**Eme2 (Structure-specific endonuclease subunit EME2) in Mus musculus**

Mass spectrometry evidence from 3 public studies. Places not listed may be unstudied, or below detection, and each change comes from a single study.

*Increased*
mouse Hepa1-6 hepatoma cells; 6-AN/Cys@ZIF-8 (24 h) vs untreated: 1.6x (n=4)

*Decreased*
CD19+ B cells sorted from lymph nodes of adult C57BL/6 mice; LPS and IL-4 (24 h) vs naive: 3x (n=3)
B cells purified from lymph nodes of adult C57BL/6 mice; anti-CD40 + IL-4 (40 h) vs naive: 42x (n=3)
B cells purified from lymph nodes of adult C57BL/6 mice; anti-IgM (40 h) vs naive: 7.5x (n=3)
B cells purified from lymph nodes of adult C57BL/6 mice; anti-IgM + anti-CD40 (40 h) vs naive: 5.1x (n=3)
B cells purified from lymph nodes of adult C57BL/6 mice; anti-IgM + anti-CD40 + IL-4 (40 h) vs naive: 12x (n=3)
B cells purified from lymph nodes of adult C57BL/6 mice; anti-IgM + IL-4 (40 h) vs naive: 48x (n=3)
CD8+ T cells from wild-type mice; CD3/CD28 stimulation for 48 h vs not stimulated, Foxk1 knockout: 4.1x (n=4)